## BDH2, 3-hydroxybutyrate dehydrogenase 2, Oryctolagus cuniculus

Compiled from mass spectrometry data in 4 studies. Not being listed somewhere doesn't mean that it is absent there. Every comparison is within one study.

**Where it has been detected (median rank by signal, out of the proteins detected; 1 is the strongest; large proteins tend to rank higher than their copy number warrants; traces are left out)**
seminal plasma	rank 240 of 460 (1 study)
liver (Oryctolagus cuniculus with Rabbit haemorrhagic disease virus)	rank 450 of 1200 (1 study)
liver	rank 460 of 800 (3 studies, 440 to 590)